# Homo sapiens POMGNT2 (Protein O-linked-mannose beta-1,4-N-acetylglucosaminyltransferase 2)

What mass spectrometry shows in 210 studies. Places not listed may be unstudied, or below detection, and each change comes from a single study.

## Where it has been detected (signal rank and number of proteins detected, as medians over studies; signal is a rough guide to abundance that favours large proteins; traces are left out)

• D283 Med cells  no. 1700 of 9600 (1 study)
• Flp-In T-REx 293 cells  no. 1800 of 8300 (1 study)
• skin tumor  no. 1700 of 6500 (1 study)
• NCI-H660 cells  no. 2000 of 9500 (1 study)
• temporal artery  no. 1400 of 4200 (1 study)
• KM12 cells  no. 1800 of 6700 (1 study)
• hippocampus  no. 1700 of 5300 (1 study)
• dentate gyrus  no. 1700 of 4900 (1 study)
• occipital artery  no. 1600 of 4200 (1 study)
• oocytes  no. 1100 of 1900 (1 study)
• iPSC-derived astrocytes  no. 2300 of 6800 (3 studies, 1000 to 4500)
• brainstem  no. 1800 of 4000 (1 study)
• temporal cortex  no. 2000 of 4800 (2 studies, 1800 to 2300)
• CA1 region of hippocampus  no. 2300 of 5300 (1 study)
• cerebral cortex  no. 2500 of 6100 (2 studies, 2100 to 2900)
• cerebellum  no. 1900 of 3500 (4 studies, 1500 to 2500)
• sperm  no. 2600 of 6300 (2 studies, 2600 to 2700)
• cortical organoids  no. 2400 of 4900 (4 studies, 2000 to 3100)
• cardiac organoids  no. 2700 of 6600 (1 study)
• brain  no. 2400 of 5100 (3 studies, 1200 to 3400)
• cerebral organoids  no. 3000 of 7500 (3 studies, 2100 to 3500)
• 2-cell embryo  no. 2700 of 6100 (1 study)
• white matter  no. 2900 of 6900 (1 study)
• glioma stem cells  no. 3000 of 7000 (1 study)
• Purkinje cells  no. 2100 of 3400 (1 study)
• left ventricle  no. 2900 of 6700 (2 studies, 2600 to 3300)
• liver  no. 2700 of 5700 (4 studies, 1100 to 3100)
• pheochromocytoma cells  no. 2200 of 3600 (1 study)
• medulloblastoma  no. 3300 of 8200 (1 study)
• cultured adipocytes  no. 2900 of 6000 (1 study)
• medulloblastoma tumor  no. 3400 of 8300 (1 study)
• CD4+ T cells  no. 3300 of 7700 (1 study)
• skeletal muscle  no. 2700 of 5100 (1 study)
• entorhinal cortex  no. 2600 of 4800 (1 study)
• bile duct  no. 2600 of 4600 (1 study)
• heart left ventricle  no. 2800 of 5500 (1 study)
• iPSC-derived macrophages  no. 3800 of 9100 (1 study)
• diffuse intrinsic pontine glioma cells  no. 2400 of 3800 (1 study)
• SaOS-2 cells  no. 3300 of 7000 (1 study)
• iPSC-derived cortical neurons  no. 2900 of 5500 (2 studies, 2700 to 3200)
• olfactory bulb  no. 2300 of 3300 (1 study)
• perirhinal cortex  no. 2800 of 4900 (1 study)
• pancreatic islets  no. 3400 of 6900 (1 study)
• hippocampal graft (Homo sapiens with Mus musculus)  no. 3600 of 7600 (1 study)
• exocrine pancreas  no. 3400 of 6700 (1 study)
• germinal vesicle oocytes  no. 3300 of 6000 (1 study)
• HEK293T cells  no. 3700 of 7400 (11 studies, middle half 3000 to 4400)
• T-REx-293 cells  no. 4000 of 8900 (1 study)
• iPSC-derived cardiomyocytes  no. 4500 of 11000 (1 study)
• substantia nigra  no. 3100 of 5000 (2 studies, 3000 to 3100)
• HEK293A cells  no. 2900 of 4400 (1 study)
• anterior lens capsule  no. 3200 of 5500 (1 study)
• thoracic aorta  no. 3600 of 6800 (1 study)
• QBI-293 cells  no. 3700 of 7000 (1 study)
• iPSC-derived neurons  no. 3800 of 7500 (4 studies, 2700 to 5500)
• HEK293 cells  no. 3900 of 7600 (16 studies, middle half 3500 to 4600)
• brain organoids (Homo sapiens with Oropouche virus)  no. 3300 of 5200 (1 study)
• granulosa cells  no. 3300 of 5200 (2 studies, 2800 to 3900)
• breast  no. 4000 of 7300 (1 study)
• valve interstitial cells  no. 4100 of 7600 (1 study)
• kidney  no. 3700 of 6400 (1 study)
• MFM223 and MDA-MB-231 cells  no. 3900 of 6900 (1 study)
• hepatocytes  no. 3400 of 5100 (1 study)
• HLE-B3 cells  no. 3200 of 4600 (1 study)
• iPSC-derived dopaminergic neurons  no. 4400 of 8800 (1 study)
• KCNR cells  no. 4500 of 8700 (1 study)
• LNCaP cells  no. 4200 of 7700 (2 studies, 3900 to 4500)
• myocardium  no. 3700 of 6000 (1 study)
• prefrontal cortex  no. 4500 of 8500 (1 study)
• PC-3 cells  no. 4100 of 7200 (4 studies, 2600 to 4300)
• ovarian tumor  no. 4600 of 8900 (1 study)
• SKOV3-IP1 cells  no. 3900 of 6300 (1 study)
• Mast97 cells  no. 4600 of 8700 (1 study)
• LS174T cells  no. 3900 of 6000 (1 study)
• 293T cells  no. 4300 of 7600 (1 study)
• 293T cells (Homo sapiens with Severe acute respiratory syndrome coronavirus 2)  no. 4400 of 7600 (1 study)
• U2OS cells  no. 4400 of 7800 (6 studies, 2700 to 6700)
• pericytes (Homo sapiens with Severe acute respiratory syndrome coronavirus 2)  no. 4100 of 6500 (1 study)
• Merkel cell carcinoma xenograft tumor (Homo sapiens with Mus musculus)  no. 5300 of 11000 (1 study)
• Jurkat cells  no. 4600 of 8000 (4 studies, 4200 to 5200)
• 22Rv1 cells  no. 4100 of 6300 (2 studies, 4000 to 4200)
• induced neurons  no. 4900 of 8700 (2 studies, 4600 to 5100)
• HCT116 cells  no. 4900 of 8700 (5 studies, 4300 to 6200)
• Huh7 cells (Homo sapiens with Severe acute respiratory syndrome coronavirus 2)  no. 4500 of 7600 (1 study)
• Huh7 cells  no. 4500 of 7600 (5 studies, 2800 to 6800)
• OV231 cells  no. 4400 of 7200 (1 study)
• hepatic stellate cells  no. 4200 of 6400 (1 study)
• iPSC-derived retinal pigment epithelium  no. 4600 of 7600 (1 study)
• pericytes  no. 4200 of 6500 (1 study)
• SNU-C5 cells  no. 4700 of 8000 (1 study)
• pericytes (Homo sapiens with Human immunodeficiency virus 1 with Severe acute respiratory syndrome coronavirus 2)  no. 4300 of 6500 (1 study)
• SNU-C5 cells (Homo sapiens with Escherichia coli)  no. 5200 of 9100 (1 study)
• MAST109 cells  no. 5100 of 8700 (1 study)
• HT-1080 cells  no. 5000 of 8500 (2 studies, 4700 to 5300)
• K562 cells  no. 4900 of 8100 (2 studies, 4600 to 5200)
• cultured cancer cells  no. 5000 of 8300 (1 study)
• HepG2 cells  no. 5000 of 8300 (4 studies, 3700 to 5500)
• DAOY cells  no. 4600 of 7000 (1 study)
• HAP1 cells  no. 4700 of 7100 (5 studies, 4300 to 6500)
• prostate cancer cells  no. 5500 of 9600 (1 study)
• pancreatic tumor  no. 4900 of 7600 (1 study)
• SH-SY5Y cells  no. 5300 of 8700 (7 studies, 4100 to 6200)
• HUVEC  no. 5300 of 8900 (2 studies, 5200 to 5500)
• jejunal enteroids  no. 4600 of 6700 (1 study)
• MDA-MB-231 cells  no. 5500 of 9400 (1 study)
• articular chondrocytes  no. 4800 of 7200 (1 study)
• H441 cells  no. 5000 of 7700 (2 studies, 4900 to 5100)
• SW480 cells  no. 5300 of 8500 (3 studies, 3900 to 5600)
• HEK293 Flp-In cells  no. 5200 of 8400 (1 study)
• A375 cells  no. 5300 of 8500 (2 studies, 4400 to 6300)
• OVCAR-3 cells  no. 5400 of 8700 (2 studies, 4900 to 5900)
• 1321N1 cells  no. 6100 of 11000 (1 study)
• DLD-1 cells  no. 5800 of 9300 (2 studies, 5600 to 5900)
• KYSE-270 cells  no. 5600 of 8300 (1 study)
• LS180 cells  no. 6500 of 11000 (1 study)
• trophectoderm-like cells  no. 5900 of 8600 (1 study)
• aortic endothelial cells  no. 5900 of 8600 (1 study)
• SW1463 cells  no. 6000 of 8600 (1 study)
• embryoid bodies  no. 6600 of 9500 (1 study)
• SK-MEL-28 cells  no. 7000 of 11000 (1 study)
• MDA-MB-468 cells  no. 7400 of 11000 (1 study)

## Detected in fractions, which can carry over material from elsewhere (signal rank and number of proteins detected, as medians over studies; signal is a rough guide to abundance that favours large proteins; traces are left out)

• retinal pigment epithelium, mitochondria-enriched fraction  no. 690 of 4100 (1 study)
• angular gyrus, sarkosyl-insoluble fraction  no. 2100 of 7500 (1 study)

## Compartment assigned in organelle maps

• endoplasmic reticulum  U2OS cells, liver, HEK293 cells, SGBS adipocytes

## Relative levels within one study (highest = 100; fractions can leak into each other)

• Jurkat cells 100, P12-ICHIKAWA cells 96, COG-LL-332h cells 86, MOLT-4 cells 84, down to COG-LL-319h cells 26
• fractions of HEK293T cells: REEP5-positive ER membrane vesicles 100, microsomes 14, whole 7
• fractions of HEK293T cells: SEC61b-positive ER membrane vesicles 100, microsomes 16, whole 7
• fractions of MDA-MB-231 cells: motile vesicles 100, large extracellular vesicles 79, blebbisomes 46, small extracellular vesicles 7

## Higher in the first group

• 22Rv1 prostate cancer cells vs benign RWPE-1 cells, both in MEM — human 22Rv1 prostate cancer cells vs human RWPE-1 benign prostate epithelial cells — 2.1× (n=3)
• day 70 vs day 0 of differentiation — human cerebral organoids derived from stem cells — 1.4× (n=4)
• day 120 vs day 0 of differentiation — human cerebral organoids derived from stem cells — 1.4× (n=4)
• Torin plus ATR inhibitor vs Torin alone — cultured human cells (FamB set) — 1.4× (n=4)
• STM METTL3 inhibitor vs DMSO — cultured human cells — 1.6× (n=4)
• 14 days of differentiation (PBS) vs undifferentiated — human neural stem cells differentiated in culture for 14 days vs human neural stem cells in culture — 2× (n=3)
• hypoxia (1% O2, 1 week) vs normoxia (21% O2) — human HEK293 wild-type cells — 1.7× (n=3)
• chronic heat stress 39 °C for 4 days vs 37 °C, wild type — human HEK293T cells — 1.7× (n=3)
• chronic heat stress 39 °C for 4 days vs 37 °C, Hsp90β knockout — human HEK293T cells — 1.5× (n=3)
• narciclasine (24 h) vs DMSO — human HMC3 microglial cells — 1.7× (n=3)
• Torin2 (24 h) vs DMSO — human HMC3 microglial cells — 2× (n=3)
• MERS-CoV infection (24 h) vs mock — human Huh7 hepatoma cells — 1.6× (n=3)
• day 2 vs day 0 of neuronal differentiation — H9 human embryonic stem cells differentiating into induced neurons by NGN2 induction — 1.5× (n=2)
• day 4 vs day 0 of neuronal differentiation — H9 human embryonic stem cells differentiating into induced neurons by NGN2 induction — 1.9× (n=2)
• day 6 vs day 0 of neuronal differentiation — H9 human embryonic stem cells differentiating into induced neurons by NGN2 induction — 2.1× (n=2)
• day 8 vs day 0 of neuronal differentiation — H9 human embryonic stem cells differentiating into induced neurons by NGN2 induction — 1.8× (n=2); this study has 4 more such comparisons
• ATG12 knockout vs wild type — human H9 embryonic stem cell-derived induced neurons at day 20 of differentiation — 1.4× (n=4)
• day 14 of neuronal induction vs undifferentiated iPSCs — human iPSC-derived cells carrying doxycycline-inducible NGN2, cultured feeder-free — 2× (n=3)
• day 60 vs day 5 of maturation, cTnC D65A mutant — human iPSC-derived cardiomyocytes — 15× (n=3)
• day 3 of neuronal differentiation vs undifferentiated iPSCs — human KOLF2.1J iPSCs differentiated into neurons in culture — 2.2× (n=5)
• day 7 of neuronal differentiation vs undifferentiated iPSCs — human KOLF2.1J iPSCs differentiated into neurons in culture — 2.5× (n=5)
• day 10 of neuronal differentiation vs undifferentiated iPSCs — human KOLF2.1J iPSCs differentiated into neurons in culture — 2.1× (n=5)
• day 14 of neuronal differentiation vs undifferentiated iPSCs — human KOLF2.1J iPSCs differentiated into neurons in culture — 2.3× (n=5); this study has 2 more such comparisons
• day 7 of differentiation vs day 0 iPSCs — human Ff-I01 iPSCs differentiated into hepatocyte-like cells in 2D culture — 2.9× (n=3)
• day 9 of differentiation vs day 0 iPSCs — human Ff-I01 iPSCs differentiated into hepatocyte-like cells in 2D culture — 2.4× (n=3)
• day 11 of differentiation vs day 0 iPSCs — human Ff-I01 iPSCs differentiated into hepatocyte-like cells in 2D culture — 2.2× (n=3)
• day 13 of differentiation vs day 0 iPSCs — human Ff-I01 iPSCs differentiated into hepatocyte-like cells in 2D culture — 2× (n=3)
• imatinib-resistant ImR vs parental K562, both drug-free — human K562 chronic myeloid leukemia cells and their imatinib-resistant derivative ImR — 1.3× (n=4)
• differentiation day 2 (48 h) vs proliferating myoblasts (day -1) — immortalized human KM155C25 skeletal muscle satellite cells — 1.3× (n=3)
• differentiation day 3 (72 h) vs proliferating myoblasts (day -1) — immortalized human KM155C25 skeletal muscle satellite cells — 1.5× (n=3)
• differentiation day 4 (96 h) vs proliferating myoblasts (day -1) — immortalized human KM155C25 skeletal muscle satellite cells — 1.5× (n=3)
• hepatocellular carcinoma vs intrahepatic cholangiocarcinoma on normal liver — fresh-frozen tumour tissue from patients with liver or bile duct cancers — 2.8× (n=6)
• LNCaP prostate cancer cells vs benign RWPE-1 cells, both in MEM — human LNCaP prostate cancer cells vs human RWPE-1 benign prostate epithelial cells — 1.8× (n=3)
• compound T (48 h) vs DMSO — human LNCaP cells — 1.8× (n=3)
• day 15 of differentiation vs day 0, wild type — human LUHMES cells differentiated towards neurons in culture — quantified only in WT day 15 (n=3)
• TGF-β1 (10 days) vs untreated — human MCF10A cells — 1.3× (n=2)
• ALKAL2 with lorlatinib vs ALKAL2 alone, 24 h — human NB1 neuroblastoma cells — 1.3× (n=2)
• 5 uM brequinar (24 h) vs DMSO — human PaTu-8902 pancreatic cancer cells — 1.3× (n=3)
• 500 nM brequinar (7 days) vs DMSO — human PaTu-8902 pancreatic cancer cells — 1.5× (n=3)
• 5 uM brequinar (7 days) vs DMSO — human PaTu-8902 pancreatic cancer cells — 1.6× (n=3)
• 5 uM brequinar (24 h) vs DMSO — human PaTu-8988T pancreatic cancer cells — 1.5× (n=3)
• PC3 prostate cancer cells vs benign RWPE-1 cells, both in MEM — human PC3 prostate cancer cells vs human RWPE-1 benign prostate epithelial cells — 2.6× (n=3)
• day 8 vs day 0 of neuronal induction, 2D culture — human ReNcell neural stem cells differentiated into neurons — 2.4× (n=2)
• day 18 vs day 0 of neuronal induction, 2D culture — human ReNcell neural stem cells differentiated into neurons — 3.2× (n=2)
• day 3 vs day 0 of neuronal induction, 3D culture — human ReNcell neural stem cells differentiated into neurons — 1.6× (n=2)
• day 8 vs day 0 of neuronal induction, 3D culture — human ReNcell neural stem cells differentiated into neurons — 2.1× (n=2)
• day 18 vs day 0 of neuronal induction, 3D culture — human ReNcell neural stem cells differentiated into neurons — 3× (n=2)
• differentiated vs undifferentiated, wild type — human SH-SY5Y neuroblastoma cells — 2.2× (n=3)
• differentiation for 10 days vs undifferentiated, wild type — human SH-SY5Y neuroblastoma cells — 1.5× (n=3)
• CDS2 knockout vs control sgRNA — human SK-MEL-2 melanoma cells — 1.6× (n=4)
• etoposide-resistant WERI-ETOR vs parental WERI-RB1 — human WERI-RB1 retinoblastoma cells — 2.7× (n=5)

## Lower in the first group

• triple-negative breast tumor vs matched adjacent non-tumor tissue — surgically resected breast tissue from patients with triple-negative breast cancer — 1.7× (n=9)
• auxin-induced UPF1 depletion (24 h) vs DMSO — human HCT116 cells with auxin-inducible degron-tagged UPF1 — 1.5× (n=4)
• sotorasib (5 days) vs DMSO — human pancreatic ductal adenocarcinoma cells — 2× (n=3)
• 48 h after enzymatic dissociation vs undissociated monolayer — human induced pluripotent stem cell-derived retinal pigment epithelium monolayers — 1.4× (n=3)
• KSFM vs MEM culture medium in RWPE-1 cells — human RWPE-1 benign prostate epithelial cells — 1.6× (n=3)
• IFN-γ (24 h) vs untreated control at 24 h — human U-2 OS osteosarcoma cells — 2.6× (n=3)

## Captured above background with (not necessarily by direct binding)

• Halo-SAP25 del110-119 pull-down vs Halo alone — Halo-tag affinity purifications from transiently transfected human 293T cells — quantified only in SAP25 del110-119 (n=3)
• Halo-SAP25 del21-40 pull-down vs Halo alone — Halo-tag affinity purifications from transiently transfected human 293T cells — quantified only in SAP25 del21-40 (n=3)
• Halo-SAP25 LL149-150AA pull-down vs Halo alone — Halo-tag affinity purifications from transiently transfected human 293T cells — quantified only in SAP25 LL149-150AA (n=3)
• Flag-CDR1 pull-down vs parental cell pull-down — anti-FLAG pull-downs from human HEK293T cells expressing Flag-CDR1 vs anti-FLAG pull-downs from parental human HEK293T cells — quantified only in CDR1 bait (n=3)
• N-terminal BirA-PAX3-FOXO1 proximity labelling vs BirA alone — streptavidin pull-downs of biotinylated proteins from human HEK293T cells — quantified only in N-BirA PAX3-FOXO1 (n=4)
• C-terminal BirA-PAX3-FOXO1 proximity labelling vs BirA alone — streptavidin pull-downs of biotinylated proteins from human HEK293T cells — quantified only in C-BirA PAX3-FOXO1 (n=4)
• FAM134B BiCAP pull-down vs control vector pull-down — anti-GFP BiCAP pull-downs from human HEK293T cells co-expressing V1 and V2 constructs — 13× (n=3)
• FAM134B BiCAP pull-down vs control vector pull-down, both with Torin 1 — anti-GFP BiCAP pull-downs from human HEK293T cells co-expressing V1 and V2 constructs — 19× (n=3)
• GPER1-APEX2 proximity labelling vs APEX2-NES control — streptavidin pull-downs of biotinylated proteins from human HEK293T cells transiently expressing APEX2 fusion proteins — quantified only in GPER1-APEX2 (n=3)
• GPER1-APEX2 with estradiol vs APEX2-NES control — streptavidin pull-downs of biotinylated proteins from human HEK293T cells transiently expressing APEX2 fusion proteins — quantified only in GPER1-APEX2 + E2 (n=3)
• GFP-PRICKLE1 pull-down vs GFP alone — anti-GFP pull-downs from human MDA-MB-231 breast cancer cells stably expressing GFP or GFP-PRICKLE1 — quantified only in GFP-PRICKLE1 (n=2)
• 673A-Ald probe pull-down vs DMSO no-probe control — streptavidin pull-downs from human cells with doxycycline-induced NRAS Q61R expression after 14 days of senescence induction — quantified only in 673A-Ald probe (n=4)

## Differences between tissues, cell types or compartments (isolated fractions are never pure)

• density fraction 4 (endo-lysosomal-enriched EVs) vs fraction 1 (plasma membrane-enriched EVs) — extracellular vesicles isolated by density gradient from postmortem brain tissue of individuals with Alzheimer's disease — 2.9× higher (n=8)
• density fraction 7 (mitochondria-enriched EVs) vs fraction 4 (endo-lysosomal-enriched EVs) — extracellular vesicles isolated by density gradient from postmortem brain tissue of individuals with Alzheimer's disease — 2.1× higher (n=8)
• density fraction 8 vs fraction 1 — extracellular vesicles isolated by density gradient from postmortem brain tissue of individuals with Alzheimer's disease — 3× higher (n=5)
• nucleus vs cytosol, resting cells — Homo sapiens CD4+ T cells — 5× higher (n=3)
• MoVes vs small EVs — extracellular vesicles from human MDA-MB-231 breast cancer cells — 15× higher (n=3)